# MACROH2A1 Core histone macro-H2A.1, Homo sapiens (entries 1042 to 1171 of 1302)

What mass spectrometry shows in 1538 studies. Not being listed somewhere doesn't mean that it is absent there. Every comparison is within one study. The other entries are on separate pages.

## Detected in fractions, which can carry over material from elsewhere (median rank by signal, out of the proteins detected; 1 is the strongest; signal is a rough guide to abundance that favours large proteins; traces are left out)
- IMR-5 cells, plasma membrane; no. 1100 of 4500 (1 study)
- SH-SY5Y cells, plasma membrane; no. 1200 of 4600 (1 study)
- A549 cells, early endosomes (Homo sapiens with Influenza A virus); no. 1500 of 7400 (1 study)
- HEK293T cells, microsomes; no. 1300 of 5600 (1 study)
- spinal cord, synaptoneurosomes; no. 1500 of 5500 (1 study)
- NB-EBC1 cells, plasma membrane; no. 1400 of 5000 (1 study)
- engineered vascular tissue, soluble extract; no. 2400 of 8100 (1 study)

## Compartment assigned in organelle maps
- chromatin; THP-1 cells, CFBE41o- cells, A549 cells
- nucleus; HEK293 cells, SGBS preadipocytes, iNeurons, HCT116 cells

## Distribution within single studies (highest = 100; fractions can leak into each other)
- cortical neurons 100, neural progenitor cells 57, induced pluripotent stem cells 5
- Kupffer cells 100, hepatic stellate cells 14, hepatocytes 12, liver sinusoidal endothelial cells 10
- RKO cells 100, HT-29 cells 65, induced pluripotent stem cells 21
- Caki-1 cells 100, Caki-2 cells 69, ECRF24 cells 58, ACHN cells 53, down to A-498 cells 42
- REH cells cell surface 100, RS4;11 cells cell surface 91, SUP-B15 cells cell surface 66, TOM-1 cells cell surface 51, down to EBV B lymphoblastoid cells cell surface 19
- ME-1 cells 100, Kasumi-1 cells 95, MOLM-13 cells 78, MV4-11 cells 68, down to HL-60 cells 21
- A375 cells 100, SH-4 cells 80, SK-MEL-1 cells 78, RPMI-7951 cells 69, down to G-361 cells 41
- COG-LL-394h cells 100, COG-LL-355h cells 96, MHH-CALL-4 cells 89, SUP-B15 cells 78, down to Jurkat cells 24
- TT cells 100, COR-L24 cells 54, SU.86.86 cells 34, KYSE-270 cells 27
- AsPC-1 cells 100, PL45 cells 62, Hs 766T cells 46, MIA PaCa-2 cells 44
- medial ganglionic eminence 100, lateral ganglionic eminence 99, cerebral cortex 93, cerebellar cortex 93, down to spinal cord 37
- fractions of trophectoderm stem cells: nanovesicles 100, whole 60, extracellular vesicles 15
- stromal vascular fraction 100, white adipose tissue 29, adipocytes 12
- MCF7 cells 100, SK-MEL-147 cells 95, SK-MEL-2 cells 94, A431 cells 93, down to NCI-H1975 cells 49
- Panc 10.05 cells 100, AsPC-1 cells 62, HPAC cells 57, PANC-1 cells 41, down to MIA PaCa-2 cells 26
- LNCaP cells 100, HepG2 cells 82, K562 cells 82, Jurkat cells 81, down to U2OS cells 14
- NCI-H1437 cells culture medium 100, NCI-H1975 cells culture medium 48, NCI-H23 cells culture medium 46
- SH-SY5Y cells 100, NBL-S cells 91, NLF cells 49
- astrocytes membranes 100, GIN31 cells membranes 17, GIN8 cells membranes 12, GIN28 cells membranes 8
- OVSAHO cells 100, KURAMOCHI cells 68, IGROV1 cells 62, JHOC-5 cells 62, down to A2780 cells 37
- fractions of neural stem cells: nucleus 100, whole 3, cytosol 2
- T47D cells mitochondria 100, MDA-MB-231 cells mitochondria 71, MCF-12F cells mitochondria 25
- MCF10A cells 100, MDA-MB-231 cells 60, BT-549 cells 43
- fractions of HEK293T cells: REEP5-positive ER membrane vesicles 100, microsomes 36, whole 15
- fractions of MDA-MB-231 cells: small extracellular vesicles 100, large extracellular vesicles 24, blebbisomes 11, motile vesicles 3

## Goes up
- human 143B osteosarcoma cells; ZDHHC9 knockdown vs control shRNA: 1.7-fold (n=3)
- migrasomes purified from human 786-O renal carcinoma cells; ITM2B knockdown vs control: 2.5-fold (n=3)
- human A375 melanoma cells; riboflavin-deficient vs 1 µM riboflavin medium, 96 h: 1.6-fold (n=5)
- human A375 melanoma cells; riboflavin-deficient vs 1 µM riboflavin medium, 144 h: 2.4-fold (n=5)
- human ASC/TERT1 adipose-derived mesenchymal stem cells carrying an empty vector; osteogenic induction for 14 days vs growth medium (day 0), mock control cells: 1.9-fold (n=3)
- high-abundance-protein-depleted serum from adult humans; COVID-19 patients vs healthy controls: 1.7-fold (n=7)
- human cerebral organoids derived from stem cells; day 25 vs day 0 of differentiation: 2.9-fold (n=4)
- human cerebral organoids derived from stem cells; day 43 vs day 0 of differentiation: 1.4-fold (n=4)
- human cerebral organoids derived from stem cells; day 70 vs day 0 of differentiation: 1.4-fold (n=4)
- human cerebral organoids derived from stem cells; day 120 vs day 0 of differentiation: 1.6-fold (n=4)
- 10-week cortical organoids differentiated from human induced pluripotent stem cells vs human induced pluripotent stem cells (UCLiOO017-A-1 line); cortical organoids (IDMA medium) vs undifferentiated iPSCs: 2.8-fold (n=3)
- 10-week cortical organoids differentiated from human induced pluripotent stem cells vs human induced pluripotent stem cells (UCLiOO017-A-1 line); cortical organoids (BrainPhys medium) vs undifferentiated iPSCs: 2.3-fold (n=3)
- secreted proteins in conditioned medium of cultured human cells; STM METTL3 inhibitor vs DMSO: 1.5-fold (n=4)
- normal human dermal fibroblasts cultured in vitro; conversion into adipocyte-like cells vs non-converted fibroblasts: 1.6-fold (n=6)
- human neocortex-derived neuroepithelial stem cell cultures; 30 days of differentiation vs undifferentiated stem cells: 1.8-fold (n=3)
- human neocortex-derived neuroepithelial stem cell cultures; 60 days of differentiation vs undifferentiated stem cells: 1.7-fold (n=3)
- human neocortex-derived neuroepithelial stem cell cultures; 90 days of differentiation vs undifferentiated stem cells: 1.6-fold (n=3)
- human neocortex-derived neuroepithelial stem cell cultures; 120 days of differentiation vs undifferentiated stem cells: 1.9-fold (n=2)
- embryoid bodies differentiated from human hi12 iPSCs vs human hi12 induced pluripotent stem cells; embryoid bodies vs iPSCs: 2.1-fold (n=3)
- embryoid bodies differentiated from human H9 embryonic stem cells vs human H9 embryonic stem cells; embryoid body differentiation vs undifferentiated stem cells: 1.4-fold (n=3)
- embryoid bodies differentiated from human HS980 embryonic stem cells vs human HS980 embryonic stem cells; embryoid body differentiation vs undifferentiated stem cells: 1.6-fold (n=3)
- human GSC456 glioblastoma stem cells; YRDC knockdown vs control knockdown, both in high threonine medium: 1.9-fold (n=4)
- human HCT116 colorectal cancer cells; CSC-enriched spheroids in serum-free 3D culture vs adherent parental cells in serum-containing medium: 3.4-fold (n=3)
- left ventricular heart tissue of humans; Barth syndrome vs non-failing donors: 1.6-fold (n=13)
- human FreeStyle 293-F (HEK293) suspension cells; AAV5 triple transfection (72 h) vs mock transfection: 2.4-fold (n=3)
- mitochondria isolated from human HEK293 cells; YME1L siRNA vs control siRNA, in wild type: 1.8-fold (n=3)
- human HEK293T cells; chronic heat stress 39 °C for 1 day vs 37 °C, wild type: 1.7-fold (n=3)
- extracellular vesicles from human HEK-293T cells; TSPAN3 overexpression vs CD63 overexpression: 3.4-fold (n=3)
- human HEK293T cells; MG132 vs DMSO in cysteine-free medium: 2-fold (n=4)
- human HEK293T cells; MLN4924 vs DMSO in cysteine-free medium: 1.6-fold (n=4)
- human induced pluripotent stem cells undergoing hepatogenic differentiation; day 12 of hepatogenic differentiation vs day 0 undifferentiated: 2.4-fold (n=4)
- human induced pluripotent stem cells undergoing hepatogenic differentiation; day 12 of HC3X differentiation vs day 0 undifferentiated: 2.2-fold (n=4)
- human induced pluripotent stem cells undergoing hepatogenic differentiation; day 20 of HC3X differentiation vs day 0 undifferentiated: 2.7-fold (n=4)
- human HL-60 cells; ATRA (10 µM, 72 h) vs no ATRA, wild type: 1.7-fold (n=2)
- human HMC3 microglial cells; narciclasine (24 h) vs DMSO: 1.6-fold (n=3)
- human imBMEP-A immortalized bone marrow erythroid progenitor cells; day 7 vs day 0 of differentiation: 1.6-fold (n=8)
- induced hepatocytes differentiated from human iPSCs in culture vs human induced pluripotent stem cells; induced hepatocytes vs iPSCs, both control: 5-fold (n=5)
- human hiPSC-derived Ngn2-induced neurons vs human hiPSCs; Ngn2-induced neurons (18 days) vs hiPSCs: 3.1-fold (n=2)
- human iPSC-derived NGN2-induced glutamatergic neurons; differentiation time point 10 vs time point 1: 2.8-fold (n=2)
- H9 human embryonic stem cells differentiating into induced neurons by NGN2 induction; day 6 vs day 0 of neuronal differentiation: 1.5-fold (n=2)
- H9 human embryonic stem cells differentiating into induced neurons by NGN2 induction; day 8 vs day 0 of neuronal differentiation: 2.7-fold (n=2)
- H9 human embryonic stem cells differentiating into induced neurons by NGN2 induction; day 10 vs day 0 of neuronal differentiation: 2.7-fold (n=2)
- H9 human embryonic stem cells differentiating into induced neurons by NGN2 induction; day 12 vs day 0 of neuronal differentiation: 3-fold (n=2)
- human iPSC-derived NGN2-induced glial-free excitatory neurons (igNeurons) differentiated from iPSCs; 9 days of differentiation vs undifferentiated iPSCs: quantified only in Day 9 (n=3)
- human iPSC-derived NGN2-induced glial-free excitatory neurons (igNeurons) differentiated from iPSCs; day 40 neurons vs undifferentiated iPSCs: quantified only in Day 40 (n=3)
- human iPSC-derived cells carrying doxycycline-inducible NGN2, cultured feeder-free; day 7 of neuronal induction vs undifferentiated iPSCs: 1.7-fold (n=3)
- human iPSC-derived cells carrying doxycycline-inducible NGN2, cultured feeder-free; day 14 of neuronal induction vs undifferentiated iPSCs: 2.1-fold (n=3)
- infrarenal abdominal aorta tissue from human adults; aneurysm tissue without thrombus vs control aorta: 22-fold (n=5)
- human iPSC-derived cardiomyocytes; day 60 vs day 5 of maturation, wild type: 1.8-fold (n=3)
- human induced pluripotent stem cells differentiated into keratinocytes in culture; day 17 of differentiation vs day 0: 2.8-fold (n=5)
- human KOLF2.1J iPSCs differentiated into neurons in culture; day 3 of neuronal differentiation vs undifferentiated iPSCs: 1.9-fold (n=5)
- human KOLF2.1J iPSCs differentiated into neurons in culture; day 7 of neuronal differentiation vs undifferentiated iPSCs: 3.9-fold (n=5)
- human KOLF2.1J iPSCs differentiated into neurons in culture; day 10 of neuronal differentiation vs undifferentiated iPSCs: 3.5-fold (n=5)
- human KOLF2.1J iPSCs differentiated into neurons in culture; day 14 of neuronal differentiation vs undifferentiated iPSCs: 3.7-fold (n=5); this study has 2 more such comparisons
- human NGN3-inducible iPSC-derived neurons (NGN3m line) differentiated in culture; day 3 vs day 0 of doxycycline-induced NGN3 differentiation: 2.3-fold (n=3)
- human NGN3-inducible iPSC-derived neurons (NGN3m line) differentiated in culture; day 5 vs day 0 of doxycycline-induced NGN3 differentiation: 4.2-fold (n=3)
- human NGN3-inducible iPSC-derived neurons (NGN3m line) differentiated in culture; day 5 vs day 3 of doxycycline-induced NGN3 differentiation: 1.8-fold (n=3)
- human Ff-I01 iPSCs differentiated into hepatocyte-like cells in 2D culture; day 7 of differentiation vs day 0 iPSCs: 3-fold (n=3)
- human Ff-I01 iPSCs differentiated into hepatocyte-like cells in 2D culture; day 9 of differentiation vs day 0 iPSCs: 4.2-fold (n=3)
- human Ff-I01 iPSCs differentiated into hepatocyte-like cells in 2D culture; day 11 of differentiation vs day 0 iPSCs: 4.6-fold (n=3)
- human Ff-I01 iPSCs differentiated into hepatocyte-like cells in 2D culture; day 13 of differentiation vs day 0 iPSCs: 3.1-fold (n=3); this study has 2 more such comparisons
- human K562 cells with SNORD127 gene inactivated; PMA vs untreated, in SNORD127-inactivated cells: 1.8-fold (n=3)
- human K562 cells with SNORD98 gene inactivated; PMA vs untreated, in SNORD98-inactivated cells: 1.7-fold (n=4)
- human K562 cells with SNORD91A gene inactivated; PMA vs untreated, in SNORD91A-inactivated cells: 1.9-fold (n=4)
- culture medium of human kidney PDGFRβ+ mesenchymal cells; TGF-β1 (72 h) vs untreated: 1.4-fold (n=3)
- immortalized human KM155C25 skeletal muscle satellite cells; differentiation day 1 (24 h) vs proliferating myoblasts (day -1): 1.4-fold (n=3)
- immortalized human KM155C25 skeletal muscle satellite cells; differentiation day 2 (48 h) vs proliferating myoblasts (day -1): 1.4-fold (n=3)
- immortalized human KM155C25 skeletal muscle satellite cells; differentiation day 3 (72 h) vs proliferating myoblasts (day -1): 1.3-fold (n=3)
- immortalized human KM155C25 skeletal muscle satellite cells; differentiation day 4 (96 h) vs proliferating myoblasts (day -1): 1.3-fold (n=3)
- RIPA-soluble protein fraction of human liver tissue; severe alcohol-related hepatitis vs healthy liver: 1.8-fold (n=11)
- RIPA-soluble protein fraction of human liver tissue; severe alcohol-related hepatitis vs alcohol-related cirrhosis: 1.5-fold (n=12)
- human LUHMES cells differentiated towards neurons in culture; day 15 of differentiation vs day 0, wild type: 1.9-fold (n=3)
- early-stage non-small cell lung cancer tumours; large cell neuroendocrine carcinoma vs adenocarcinoma: 1.4-fold (n=10)
- human MCF-7 breast cancer cells; 3T3-L1A-derived extracellular vesicles (2 µg/ml, 48 h) vs untreated: 1.5-fold (n=9)
- human MM.1S multiple myeloma cells; YKL-06-102 (24 h) vs DMSO: 1.3-fold (n=2)
- human MM.1S multiple myeloma cells; E14 (1 µM, 18 h) vs DMSO: 1.8-fold (n=4)
- mitochondria isolated from COX4I1-knockout human MOLM-13 leukemia cells; wild-type COX4I1 cDNA vs empty vector: 1.4-fold (n=3)
- human MOLM-14 acute myeloid leukemia cells; 100 nM crenolanib vs DMSO control: 1.4-fold (n=3)
- human MOLM-14 acute myeloid leukemia cells; crenolanib plus HPI-1 combination vs DMSO control: 1.4-fold (n=3)
- human iPSC-derived patterned motor neurons; differentiation time point 10 vs time point 1: 2.3-fold (n=2)
- neural progenitor cells differentiated from human induced pluripotent stem cells vs human induced pluripotent stem cells; neural progenitor cells vs pluripotent stem cells: 8.9-fold (n=6)
- 3D neural stem cell spheroids derived from human SBAD2 iPSCs by neural induction vs human SBAD2 induced pluripotent stem cells; day 21 neural stem cells vs day 0 iPSCs: 2.5-fold (n=5)
- human PaTu-8902 pancreatic cancer cells; 5 uM brequinar (7 days) vs DMSO: 1.4-fold (n=3)
- human PaTu-8988T pancreatic cancer cells; 5 uM brequinar (24 h) vs DMSO: 1.4-fold (n=3)
- human ReNcell neural stem cells differentiated into neurons; day 3 vs day 0 of neuronal induction, 2D culture: 1.4-fold (n=2)
- human ReNcell neural stem cells differentiated into neurons; day 8 vs day 0 of neuronal induction, 2D culture: 1.4-fold (n=2)
- human ReNcell neural stem cells differentiated into neurons; day 8 vs day 0 of neuronal induction, 3D culture: 1.3-fold (n=2)
- human RPE1 cells; RAB18 knockout vs wild type: 1.5-fold (n=3)
- in vitro differentiated human SGBS adipocytes; 10 µM TBBPA vs DMSO (8 days): 5.3-fold (n=4)
- human SH-SY5Y neuroblastoma cells; retinoic acid (7 days) vs vehicle: 1.7-fold (n=3)
- human SH-SY5Y neuroblastoma cells; differentiated vs undifferentiated, wild type: 1.7-fold (n=3)
- formalin-fixed paraffin-embedded soft tissue sarcoma tumours from patients; synovial sarcoma vs undifferentiated pleomorphic sarcoma: 1.7-fold (n=8)
- sputum of adults and adolescents; primary ciliary dyskinesia vs cystic fibrosis before therapy: 1.7-fold (n=29)
- human pluripotent stem cells differentiating into cerebral organoids; 4 days vs 0 min of differentiation: 1.7-fold (n=4)
- human pluripotent stem cells differentiating into cerebral organoids; 8 days vs 0 min of differentiation: 2.5-fold (n=4)
- laser-microdissected grey matter of temporal cortex from human post-mortem brain; semantic dementia vs non-demented controls: 1.7-fold (n=22)